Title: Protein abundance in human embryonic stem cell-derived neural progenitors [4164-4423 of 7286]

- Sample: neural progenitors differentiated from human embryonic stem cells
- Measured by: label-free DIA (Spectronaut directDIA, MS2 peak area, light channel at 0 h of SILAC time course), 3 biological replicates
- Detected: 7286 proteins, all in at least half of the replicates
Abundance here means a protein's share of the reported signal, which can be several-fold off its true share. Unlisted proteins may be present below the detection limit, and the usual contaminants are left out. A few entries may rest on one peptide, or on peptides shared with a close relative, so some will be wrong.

- GABARAP – Gamma-aminobutyric acid receptor-associated protein [O95166] | 25 ppm
- SHOC2 – Leucine-rich repeat protein SHOC-2 [Q9UQ13] | 25 ppm
- PRKCA – Protein kinase C alpha type [P17252] | 25 ppm
- VPS28 – Vacuolar protein sorting-associated protein 28 homolog [Q9UK41] | 25 ppm
- DENND10 – DENN domain-containing protein 10 [Q8TCE6] | 25 ppm
- TBC1D5 – TBC1 domain family member 5 [Q92609] | 25 ppm
- PPM1L – Protein phosphatase 1L [Q5SGD2] | 25 ppm
- ATE1 – Arginyl-tRNA--protein transferase 1 [O95260] | 25 ppm
- MRPL27 – Large ribosomal subunit protein bL27m [Q9P0M9] | 25 ppm
- NBAS – NBAS subunit of NRZ tethering complex [A2RRP1] | 25 ppm
- EMC7 – Endoplasmic reticulum membrane protein complex subunit 7 [Q9NPA0] | 25 ppm
- ANAPC5 – Anaphase-promoting complex subunit 5 [Q9UJX4] | 25 ppm
- FAM168A – Protein FAM168A [Q92567] | 25 ppm
- BLOC1S2 – Biogenesis of lysosome-related organelles complex 1 subunit 2 [Q6QNY1] | 25 ppm
- ZNF687 – Zinc finger protein 687 [Q8N1G0] | 25 ppm
- HOMER1 – Homer protein homolog 1 [Q86YM7] | 25 ppm
- SLC12A7 – Solute carrier family 12 member 7 [Q9Y666] | 25 ppm
- CCDC9 – Coiled-coil domain-containing protein 9 [Q9Y3X0] | 25 ppm
- UXT – Protein UXT [Q9UBK9] | 25 ppm
- ACBD6 – Acyl-CoA-binding domain-containing protein 6 [Q9BR61] | 25 ppm
- SMIM8 – Small integral membrane protein 8 [Q96KF7] | 25 ppm
- PMS1 – PMS1 protein homolog 1 [P54277] | 25 ppm
- XPR1 – Solute carrier family 53 member 1 [Q9UBH6] | 25 ppm
- TTN – Titin [Q8WZ42] | 25 ppm
- TFB2M – Dimethyladenosine transferase 2, mitochondrial [Q9H5Q4] | 25 ppm
- FDX1 – Adrenodoxin, mitochondrial [P10109] | 25 ppm
- SIRT1 – NAD-dependent protein deacetylase sirtuin-1 [Q96EB6] | 25 ppm
- LRRC42 – Leucine-rich repeat-containing protein 42 [Q9Y546] | 25 ppm
- PYCR3 – Pyrroline-5-carboxylate reductase 3 [Q53H96] | 25 ppm
- SPIN1 – Spindlin-1 [Q9Y657] | 25 ppm
- RIPOR2 – Rho family-interacting cell polarization regulator 2 [Q9Y4F9] | 25 ppm
- NDE1 – Nuclear distribution protein nudE homolog 1 [Q9NXR1] | 25 ppm
- PPP6R1 – Serine/threonine-protein phosphatase 6 regulatory subunit 1 [Q9UPN7] | 25 ppm
- AGAP3 – Arf-GAP with GTPase, ANK repeat and PH domain-containing protein 3 [Q96P47] | 25 ppm
- MT-ND1 – NADH-ubiquinone oxidoreductase chain 1 [P03886] | 25 ppm
- TMEM258 – Dolichyl-diphosphooligosaccharide--protein glycosyltransferase subunit TMEM258 [P61165] | 25 ppm
- SPECC1 – Cytospin-B [Q5M775] | 25 ppm
- NSMCE4A – Non-structural maintenance of chromosomes element 4 homolog A [Q9NXX6] | 25 ppm
- TOR1AIP2 – Torsin-1A-interacting protein 2 [Q8NFQ8] | 25 ppm
- DBT – Lipoamide acyltransferase component of branched-chain alpha-keto acid dehydrogenase complex, mitochondrial [P11182] | 25 ppm
- GRN – Progranulin [P28799] | 25 ppm
- EPS15 – Epidermal growth factor receptor substrate 15 [P42566] | 25 ppm
- TRMT61A – tRNA (adenine(58)-N(1))-methyltransferase catalytic subunit TRMT61A [Q96FX7] | 25 ppm
- NFYA – Nuclear transcription factor Y subunit alpha [P23511] | 25 ppm
- GOPC – Golgi-associated PDZ and coiled-coil motif-containing protein [Q9HD26] | 25 ppm
- HACD2 – Very-long-chain (3R)-3-hydroxyacyl-CoA dehydratase 2 [Q6Y1H2] | 25 ppm
- YTHDF1 – YTH domain-containing family protein 1 [Q9BYJ9] | 25 ppm
- UQCRH – Cytochrome b-c1 complex subunit 6, mitochondrial [P07919] | 25 ppm
- YTHDC2 – 3'-5' RNA helicase YTHDC2 [Q9H6S0] | 25 ppm
- PDK1 – [Pyruvate dehydrogenase (acetyl-transferring)] kinase isozyme 1, mitochondrial [Q15118] | 25 ppm
- MED14 – Mediator of RNA polymerase II transcription subunit 14 [O60244] | 25 ppm
- ELMO2 – Engulfment and cell motility protein 2 [Q96JJ3] | 25 ppm
- ALG1 – Chitobiosyldiphosphodolichol beta-mannosyltransferase [Q9BT22] | 25 ppm
- DNAJC21 – DnaJ homolog subfamily C member 21 [Q5F1R6] | 25 ppm
- DCLK2 – Serine/threonine-protein kinase DCLK2 [Q8N568] | 25 ppm
- VPS37C – Vacuolar protein sorting-associated protein 37C [A5D8V6] | 25 ppm
- MANBA – Beta-mannosidase [O00462] | 25 ppm
- DNM3 – Dynamin-3 [Q9UQ16] | 25 ppm
- C1orf52 – UPF0690 protein C1orf52 [Q8N6N3] | 25 ppm
- DHODH – Dihydroorotate dehydrogenase (quinone), mitochondrial [Q02127] | 25 ppm
- TMEM254 – Transmembrane protein 254 [Q8TBM7] | 25 ppm
- ACTR8 – Actin-related protein 8 [Q9H981] | 25 ppm
- MAIP1 – m-AAA protease-interacting protein 1, mitochondrial [Q8WWC4] | 25 ppm
- LAMB2 – Laminin subunit beta-2 [P55268] | 25 ppm
- SLC29A1 – Equilibrative nucleoside transporter 1 [Q99808] | 25 ppm
- MAGED4 – Melanoma-associated antigen D4 [Q96JG8] | 25 ppm
- L2HGDH – L-2-hydroxyglutarate dehydrogenase, mitochondrial [Q9H9P8] | 24 ppm
- ATP5IF1 – ATPase inhibitor, mitochondrial [Q9UII2] | 24 ppm
- BRD8 – Bromodomain-containing protein 8 [Q9H0E9] | 24 ppm
- PTPRS – Receptor-type tyrosine-protein phosphatase S [Q13332] | 24 ppm
- GTPBP10 – GTP-binding protein 10 [A4D1E9] | 24 ppm
- TRIP4 – Activating signal cointegrator 1 [Q15650] | 24 ppm
- IFT22 – Intraflagellar transport protein 22 homolog [Q9H7X7] | 24 ppm
- KNSTRN – Small kinetochore-associated protein [Q9Y448] | 24 ppm
- SPATS2 – Spermatogenesis-associated serine-rich protein 2 [Q86XZ4] | 24 ppm
- TRABD – TraB domain-containing protein [Q9H4I3] | 24 ppm
- OTUD6B – Deubiquitinase OTUD6B [Q8N6M0] | 24 ppm
- SAMD4B – Protein Smaug homolog 2 [Q5PRF9] | 24 ppm
- SDF2L1 – Stromal cell-derived factor 2-like protein 1 [Q9HCN8] | 24 ppm
- USP24 – Ubiquitin carboxyl-terminal hydrolase 24 [Q9UPU5] | 24 ppm
- ELFN1 – Protein ELFN1 [P0C7U0] | 24 ppm
- SHTN1 – Shootin-1 [A0MZ66] | 24 ppm
- ARHGEF1 – Rho guanine nucleotide exchange factor 1 [Q92888] | 24 ppm
- OTUD7B – OTU domain-containing protein 7B [Q6GQQ9] | 24 ppm
- GSTK1 – Glutathione S-transferase kappa 1 [Q9Y2Q3] | 24 ppm
- MT-ND3 – NADH-ubiquinone oxidoreductase chain 3 [P03897] | 24 ppm
- PLD2 – Phospholipase D2 [O14939] | 24 ppm
- MID1 – E3 ubiquitin-protein ligase Midline-1 [O15344] | 24 ppm
- KIF23 – Kinesin-like protein KIF23 [Q02241] | 24 ppm
- DSN1 – Kinetochore-associated protein DSN1 homolog [Q9H410] | 24 ppm
- USP8 – Ubiquitin carboxyl-terminal hydrolase 8 [P40818] | 24 ppm
- DOCK11 – Dedicator of cytokinesis protein 11 [Q5JSL3] | 24 ppm
- COL4A1 – Collagen alpha-1(IV) chain [P02462] | 24 ppm
- CCDC93 – Coiled-coil domain-containing protein 93 [Q567U6] | 24 ppm
- COG4 – Conserved oligomeric Golgi complex subunit 4 [Q9H9E3] | 24 ppm
- MSRB2 – Methionine-R-sulfoxide reductase B2, mitochondrial [Q9Y3D2] | 24 ppm
- PKNOX2 – Homeobox protein PKNOX2 [Q96KN3] | 24 ppm
- PHF10 – PHD finger protein 10 [Q8WUB8] | 24 ppm
- SOAT1 – Sterol O-acyltransferase 1 [P35610] | 24 ppm
- HMGCL – Hydroxymethylglutaryl-CoA lyase, mitochondrial [P35914] | 24 ppm
- SCAMP2 – Secretory carrier-associated membrane protein 2 [O15127] | 24 ppm
- SYF2 – Pre-mRNA-splicing factor SYF2 [O95926] | 24 ppm
- PPP1R9A – Neurabin-1 [Q9ULJ8] | 24 ppm
- ING5 – Inhibitor of growth protein 5 [Q8WYH8] | 24 ppm
- EPHX2 – Bifunctional epoxide hydrolase 2 [P34913] | 24 ppm
- ERC1 – ELKS/Rab6-interacting/CAST family member 1 [Q8IUD2] | 24 ppm
- PARG – Poly(ADP-ribose) glycohydrolase [Q86W56] | 24 ppm
- FARP1 – FERM, ARHGEF and pleckstrin domain-containing protein 1 [Q9Y4F1] | 24 ppm
- OSGEPL1 – tRNA N6-adenosine threonylcarbamoyltransferase, mitochondrial [Q9H4B0] | 24 ppm
- SFXN2 – Sideroflexin-2 [Q96NB2] | 24 ppm
- COL5A1 – Collagen alpha-1(V) chain [P20908] | 24 ppm
- NAA16 – N-alpha-acetyltransferase 16, NatA auxiliary subunit [Q6N069] | 24 ppm
- MIOS – GATOR2 complex protein MIOS [Q9NXC5] | 24 ppm
- AGAP1 – Arf-GAP with GTPase, ANK repeat and PH domain-containing protein 1 [Q9UPQ3] | 24 ppm
- NME6 – Nucleoside diphosphate kinase 6 [O75414] | 24 ppm
- ACSS2 – Acetyl-coenzyme A synthetase, cytoplasmic [Q9NR19] | 24 ppm
- KIAA2013 – Uncharacterized protein KIAA2013 [Q8IYS2] | 24 ppm
- ATG12 – Ubiquitin-like protein ATG12 [O94817] | 24 ppm
- P4HA2 – Prolyl 4-hydroxylase subunit alpha-2 [O15460] | 24 ppm
- MIS18A – Protein Mis18-alpha [Q9NYP9] | 24 ppm
- MCM3AP – Germinal-center associated nuclear protein [O60318] | 24 ppm
- BET1L – BET1-like protein [Q9NYM9] | 24 ppm
- RSBN1 – Lysine-specific demethylase 9 [Q5VWQ0] | 24 ppm
- NUDT9 – ADP-ribose pyrophosphatase, mitochondrial [Q9BW91] | 24 ppm
- COMMD6 – COMM domain-containing protein 6 [Q7Z4G1] | 24 ppm
- ERBIN – Erbin [Q96RT1] | 24 ppm
- INTS7 – Integrator complex subunit 7 [Q9NVH2] | 24 ppm
- PREB – Guanine nucleotide-exchange factor SEC12 [Q9HCU5] | 24 ppm
- FAM171A1 – Protein FAM171A1 [Q5VUB5] | 24 ppm
- PDLIM3 – PDZ and LIM domain protein 3 [Q53GG5] | 24 ppm
- BNIP3L – BCL2/adenovirus E1B 19 kDa protein-interacting protein 3-like [O60238] | 24 ppm
- METTL2A – tRNA N(3)-cytidine methyltransferase METTL2A [Q96IZ6] | 24 ppm
- MEIS2 – Homeobox protein Meis2 [O14770] | 24 ppm
- CLCC1 – Chloride channel CLIC-like protein 1 [Q96S66] | 24 ppm
- PARD6B – Partitioning defective 6 homolog beta [Q9BYG5] | 24 ppm
- MALSU1 – Mitochondrial assembly of ribosomal large subunit protein 1 [Q96EH3] | 24 ppm
- PRTFDC1 – Phosphoribosyltransferase domain-containing protein 1 [Q9NRG1] | 24 ppm
- KTI12 – Protein KTI12 homolog [Q96EK9] | 24 ppm
- RRP8 – Ribosomal RNA-processing protein 8 [O43159] | 24 ppm
- SMARCAL1 – SWI/SNF-related matrix-associated actin-dependent regulator of chromatin subfamily A-like protein 1 [Q9NZC9] | 24 ppm
- CDKAL1 – Threonylcarbamoyladenosine tRNA methylthiotransferase [Q5VV42] | 24 ppm
- CASP2 – Caspase-2 [P42575] | 24 ppm
- PBXIP1 – Pre-B-cell leukemia transcription factor-interacting protein 1 [Q96AQ6] | 24 ppm
- DHX8 – ATP-dependent RNA helicase DHX8 [Q14562] | 24 ppm
- LAGE3 – EKC/KEOPS complex subunit LAGE3 [Q14657] | 24 ppm
- VMA21 – Vacuolar ATPase assembly integral membrane protein VMA21 [Q3ZAQ7] | 24 ppm
- SHROOM2 – Protein Shroom2 [Q13796] | 23 ppm
- SRSF12 – Serine/arginine-rich splicing factor 12 [Q8WXF0] | 23 ppm
- MCU – Calcium uniporter protein, mitochondrial [Q8NE86] | 23 ppm
- GPRIN1 – G protein-regulated inducer of neurite outgrowth 1 [Q7Z2K8] | 23 ppm
- DCAF5 – DDB1- and CUL4-associated factor 5 [Q96JK2] | 23 ppm
- KLHL13 – Kelch-like protein 13 [Q9P2N7] | 23 ppm
- ERBB2 – Receptor tyrosine-protein kinase erbB-2 [P04626] | 23 ppm
- TOR1A – Torsin-1A [O14656] | 23 ppm
- SEPTIN6 – Septin-6 [Q14141] | 23 ppm
- ASDURF – ASNSD1 upstream open reading frame protein [L0R819] | 23 ppm
- LRCH3 – DISP complex protein LRCH3 [Q96II8] | 23 ppm
- CRIPT – Cysteine-rich PDZ-binding protein [Q9P021] | 23 ppm
- TMEM230 – Transmembrane protein 230 [Q96A57] | 23 ppm
- VWA8 – von Willebrand factor A domain-containing protein 8 [A3KMH1] | 23 ppm
- CISD1 – CDGSH iron-sulfur domain-containing protein 1 [Q9NZ45] | 23 ppm
- BACC1 – BPTF-associated chromatin complex component 1 [Q8IXM2] | 23 ppm
- ANTXR2 – Anthrax toxin receptor 2 [P58335] | 23 ppm
- ECD – Protein ecdysoneless homolog [O95905] | 23 ppm
- HTRA2 – Serine protease HTRA2, mitochondrial [O43464] | 23 ppm
- MOCS2 – Molybdopterin synthase sulfur carrier subunit [O96033] | 23 ppm
- CUX1 – Homeobox protein cut-like 1 [P39880] | 23 ppm
- CORO2B – Coronin-2B [Q9UQ03] | 23 ppm
- MARCHF5 – E3 ubiquitin-protein ligase MARCHF5 [Q9NX47] | 23 ppm
- QSER1 – Glutamine and serine-rich protein 1 [Q2KHR3] | 23 ppm
- CTNNBIP1 – Beta-catenin-interacting protein 1 [Q9NSA3] | 23 ppm
- DDX10 – Probable ATP-dependent RNA helicase DDX10 [Q13206] | 23 ppm
- TPBG – Trophoblast glycoprotein [Q13641] | 23 ppm
- TLK2 – Serine/threonine-protein kinase tousled-like 2 [Q86UE8] | 23 ppm
- MACROD1 – ADP-ribose glycohydrolase MACROD1 [Q9BQ69] | 23 ppm
- RIOK2 – Serine/threonine-protein kinase RIO2 [Q9BVS4] | 23 ppm
- DCUN1D4 – DCN1-like protein 4 [Q92564] | 23 ppm
- UTP11 – Probable U3 small nucleolar RNA-associated protein 11 [Q9Y3A2] | 23 ppm
- ARAP1 – Arf-GAP with Rho-GAP domain, ANK repeat and PH domain-containing protein 1 [Q96P48] | 23 ppm
- COL4A2 – Collagen alpha-2(IV) chain [P08572] | 23 ppm
- CLPTM1L – Lipid scramblase CLPTM1L [Q96KA5] | 23 ppm
- YBX3 – Y-box-binding protein 3 [P16989] | 23 ppm
- USP15 – Ubiquitin carboxyl-terminal hydrolase 15 [Q9Y4E8] | 23 ppm
- USP13 – Ubiquitin carboxyl-terminal hydrolase 13 [Q92995] | 23 ppm
- RAD54B – DNA repair and recombination protein RAD54B [Q9Y620] | 23 ppm
- HOXB6 – Homeobox protein Hox-B6 [P17509] | 23 ppm
- CDK8 – Cyclin-dependent kinase 8 [P49336] | 23 ppm
- WDR26 – WD repeat-containing protein 26 [Q9H7D7] | 23 ppm
- CHKA – Choline kinase alpha [P35790] | 23 ppm
- RNASEH2B – Ribonuclease H2 subunit B [Q5TBB1] | 23 ppm
- TRAF2 – TNF receptor-associated factor 2 [Q12933] | 23 ppm
- INPPL1 – Phosphatidylinositol 3,4,5-trisphosphate 5-phosphatase 2 [O15357] | 23 ppm
- SULF2 – Extracellular sulfatase Sulf-2 [Q8IWU5] | 23 ppm
- ELL – RNA polymerase II elongation factor ELL [P55199] | 23 ppm
- BRAT1 – Integrator complex assembly factor BRAT1 [Q6PJG6] | 23 ppm
- NAGA – Alpha-N-acetylgalactosaminidase [P17050] | 23 ppm
- SLC7A2 – Cationic amino acid transporter 2 [P52569] | 23 ppm
- MRPL30 – Large ribosomal subunit protein uL30m [Q8TCC3] | 23 ppm
- TTC5 – Tetratricopeptide repeat protein 5 [Q8N0Z6] | 23 ppm
- CDC42BPB – Serine/threonine-protein kinase MRCK beta [Q9Y5S2] | 23 ppm
- ABRAXAS2 – BRISC complex subunit Abraxas 2 [Q15018] | 23 ppm
- GLA – Alpha-galactosidase A [P06280] | 23 ppm
- BLOC1S1 – Biogenesis of lysosome-related organelles complex 1 subunit 1 [P78537] | 23 ppm
- TMEM164 – Transmembrane protein 164 [Q5U3C3] | 23 ppm
- BRCC3 – Lys-63-specific deubiquitinase BRCC36 [P46736] | 23 ppm
- POLE4 – DNA polymerase epsilon subunit 4 [Q9NR33] | 23 ppm
- CUL7 – Cullin-7 [Q14999] | 23 ppm
- KDM4B – Lysine-specific demethylase 4B [O94953] | 23 ppm
- ITFG1 – T-cell immunomodulatory protein [Q8TB96] | 23 ppm
- HSF1 – Heat shock factor protein 1 [Q00613] | 23 ppm
- GEMIN7 – Gem-associated protein 7 [Q9H840] | 23 ppm
- POLR1B – DNA-directed RNA polymerase I subunit RPA2 [Q9H9Y6] | 23 ppm
- ZBED1 – E3 SUMO-protein ligase ZBED1 [O96006] | 23 ppm
- SAP30 – Histone deacetylase complex subunit SAP30 [O75446] | 23 ppm
- GTF2H2/GTF2H2C – General transcription factor IIH subunit 2 [Q13888] | 23 ppm
- ERCC2 – General transcription and DNA repair factor IIH helicase subunit XPD [P18074] | 23 ppm
- AMFR – E3 ubiquitin-protein ligase AMFR [Q9UKV5] | 23 ppm
- DMAC2 – Distal membrane-arm assembly complex protein 2 [Q9NW81] | 23 ppm
- TUBGCP4 – Gamma-tubulin complex component 4 [Q9UGJ1] | 23 ppm
- CHTF18 – Chromosome transmission fidelity protein 18 homolog [Q8WVB6] | 23 ppm
- PHF8 – Histone lysine demethylase PHF8 [Q9UPP1] | 23 ppm
- LSM1 – U6 snRNA-associated Sm-like protein LSm1 [O15116] | 23 ppm
- SCAMP1 – Secretory carrier-associated membrane protein 1 [O15126] | 23 ppm
- ERF – ETS domain-containing transcription factor ERF [P50548] | 23 ppm
- RABEPK – Rab9 effector protein with kelch motifs [Q7Z6M1] | 23 ppm
- RABGGTB – Geranylgeranyl transferase type-2 subunit beta [P53611] | 23 ppm
- DIP2A – Disco-interacting protein 2 homolog A [Q14689] | 23 ppm
- OGFOD3 – 2-oxoglutarate and iron-dependent oxygenase domain-containing protein 3 [Q6PK18] | 23 ppm
- INAFM2 – Putative transmembrane protein INAFM2 [P0DMQ5] | 23 ppm
- RBIS – Ribosomal biogenesis factor [Q8N0T1] | 23 ppm
- GMEB2 – Glucocorticoid modulatory element-binding protein 2 [Q9UKD1] | 23 ppm
- CEP78 – Centrosomal protein of 78 kDa [Q5JTW2] | 23 ppm
- SYNRG – Synergin gamma [Q9UMZ2] | 23 ppm
- PTPRF – Receptor-type tyrosine-protein phosphatase F [P10586] | 23 ppm
- TTC19 – Tetratricopeptide repeat protein 19, mitochondrial [Q6DKK2] | 23 ppm
- EAPP – E2F-associated phosphoprotein [Q56P03] | 23 ppm
- FAM118B – Protein FAM118B [Q9BPY3] | 22 ppm
- CELSR2 – Cadherin EGF LAG seven-pass G-type receptor 2 [Q9HCU4] | 22 ppm
- EEF1AKMT4 – EEF1A lysine methyltransferase 4 [P0DPD7] | 22 ppm
- PPP3R1 – Calcineurin subunit B type 1 [P63098] | 22 ppm
- PLXNA2 – Plexin-A2 [O75051] | 22 ppm
- MIEF1 – Mitochondrial ribosome and complex I assembly factor AltMIEF1 [L0R8F8] | 22 ppm
- AAMDC – Mth938 domain-containing protein [Q9H7C9] | 22 ppm
- RERE – Arginine-glutamic acid dipeptide repeats protein [Q9P2R6] | 22 ppm
- CASTOR2 – Cytosolic arginine sensor for mTORC1 subunit 2 [A6NHX0] | 22 ppm
- HDAC3 – Histone deacetylase 3 [O15379] | 22 ppm
- ALG8 – Dolichyl pyrophosphate Glc1Man9GlcNAc2 alpha-1,3-glucosyltransferase [Q9BVK2] | 22 ppm
- POMK – Protein O-mannose kinase [Q9H5K3] | 22 ppm
- ORC3 – Origin recognition complex subunit 3 [Q9UBD5] | 22 ppm
- POMP – Proteasome maturation protein [Q9Y244] | 22 ppm
- IFT74 – Intraflagellar transport protein 74 homolog [Q96LB3] | 22 ppm
- VPS8 – Vacuolar protein sorting-associated protein 8 homolog [Q8N3P4] | 22 ppm
- NFKB2 – Nuclear factor NF-kappa-B p100 subunit [Q00653] | 22 ppm
- FBXO7 – F-box only protein 7 [Q9Y3I1] | 22 ppm
- DACH1 – Dachshund homolog 1 [Q9UI36] | 22 ppm
- MAN2C1 – Alpha-mannosidase 2C1 [Q9NTJ4] | 22 ppm
- SETX – Probable helicase senataxin [Q7Z333] | 22 ppm
- CHD2 – Chromodomain-helicase-DNA-binding protein 2 [O14647] | 22 ppm
- TTK – Dual specificity protein kinase TTK [P33981] | 22 ppm
- PFKFB3 – 6-phosphofructo-2-kinase/fructose-2,6-bisphosphatase 3 [Q16875] | 22 ppm